**Mus musculus Atg101 (Autophagy-related protein 101) [Q9D8Z6]**

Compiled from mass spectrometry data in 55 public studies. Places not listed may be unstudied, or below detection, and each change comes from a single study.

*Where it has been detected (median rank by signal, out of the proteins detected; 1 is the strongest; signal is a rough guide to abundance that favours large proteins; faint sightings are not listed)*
• oocytes	no. 1200 of 3700 (1 study)
• Hepa 1-6 cells	no. 2400 of 7800 (1 study)
• lens fiber cells	no. 1400 of 2300 (1 study)
• fetal liver HSPCs	no. 1800 of 3800 (1 study)
• neural progenitor cells	no. 2800 of 6300 (1 study)
• activated CD4+ T cells	no. 2400 of 4600 (2 studies, 2000 to 2800)
• BV-2 cells	no. 3400 of 8100 (1 study)
• primary myoblasts	no. 3000 of 6000 (1 study)
• liver	no. 3700 of 8600 (2 studies, 2600 to 4800)
• soleus muscle	no. 3000 of 4800 (1 study)
• pancreas	no. 3900 of 7900 (1 study)
• cerebellum	no. 3500 of 6000 (1 study)
• NIH-3T3 cells	no. 3800 of 6800 (1 study)
• embryonic stem cells	no. 3500 of 5300 (3 studies, 2800 to 3700)
• hippocampus	no. 3800 of 6300 (4 studies, 3300 to 4600)
• mini-oocytes	no. 3800 of 6000 (1 study)
• embryonic fibroblasts	no. 4600 of 8900 (2 studies, 3900 to 5300)
• hematopoietic progenitor cells	no. 4400 of 6600 (1 study)
• brain	no. 4700 of 7600 (4 studies, 4400 to 5500)
• immortalized bone marrow-derived macrophages	no. 4400 of 6300 (1 study)
• round spermatids	no. 4600 of 7000 (1 study)
• cortical neurons	no. 4900 of 7700 (2 studies, 4800 to 5000)
• CD8+ T cells	no. 4800 of 7300 (2 studies, 4200 to 5400)
• primary neurons	no. 5400 of 9200 (1 study)
• subcutaneous adipose tissue	no. 5300 of 8700 (1 study)
• brown adipose tissue	no. 5100 of 7900 (1 study)
• visceral adipose tissue	no. 5400 of 8700 (1 study)
• bone marrow-derived macrophages	no. 4900 of 7100 (2 studies, 4400 to 5400)
• thalamus	no. 5500 of 8800 (1 study)
• IMG microglial cells	no. 5300 of 8100 (1 study)
• cerebral cortex	no. 5600 of 8600 (1 study)
• glomeruli	no. 5900 of 9700 (1 study)
• testis	no. 6000 of 9600 (2 studies, 5700 to 6300)
• striatum	no. 5800 of 8800 (1 study)
• spinal cord macrophages	no. 5800 of 8400 (1 study)

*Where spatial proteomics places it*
• cytoplasm	liver

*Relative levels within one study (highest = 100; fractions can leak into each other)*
• BV-2 cells 100, cultured microglia 6

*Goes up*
• Foxk1 knockout vs wild type, CD3/CD28 stimulation for 24 h [CD8+ T cells from wild-type mice]: 1.6-fold (n=4)
• CD3/CD28 stimulation for 48 h vs not stimulated, Foxk1 knockout [CD8+ T cells from wild-type mice]: 1.8-fold (n=4)
• day 3 vs day 0 of reprogramming, CYLD-deficient [mouse embryonic fibroblasts and early iPSC colonies during reprogramming with Yamanaka factors]: 2.7-fold (n=3)
• 6-AN/Cys@ZIF-8 (24 h) vs untreated [mouse Hepa1-6 hepatoma cells]: 2.3-fold (n=4)
• Pam3CSK4 (100 ng/mL, 6 h) vs untreated [immortalized bone-marrow-derived macrophages from mice]: 2.5-fold (n=3)
• Pam3CSK4 priming then transfected Kdo2-lipid A vs untreated [immortalized bone-marrow-derived macrophages from mice]: 3-fold (n=3)
• Pam3CSK4 priming then transfected lipid IVa vs untreated [immortalized bone-marrow-derived macrophages from mice]: 2.4-fold (n=3)
• osmotic stress (sucrose 450 mosm/L, 24 h) vs control medium, both mock transfected [mouse embryonic fibroblast (MEF) cells]: quantified only in mock osmotic (n=5)
• osmotic stress (sucrose 450 mosm/L, 24 h) vs control medium, both Bpgm knockdown [mouse embryonic fibroblast (MEF) cells]: 3.6-fold (n=5)
• round spermatids vs late diplotene spermatocytes [sorted male germ cells from mouse testis]: 1.5-fold (n=3)

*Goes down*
• LPS and IL-4 (24 h) vs naive [CD19+ B cells sorted from lymph nodes of adult C57BL/6 mice]: 5.2-fold (n=3)
• zygotene vs leptotene spermatocytes [sorted male germ cells from mouse testis]: 2.6-fold (n=3)

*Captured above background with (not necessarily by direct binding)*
• Avi-PLEKHS1 pull-down vs untagged control pull-down, Pten wild type [streptavidin pull-downs from prostate of mice]: 2.5-fold (n=2)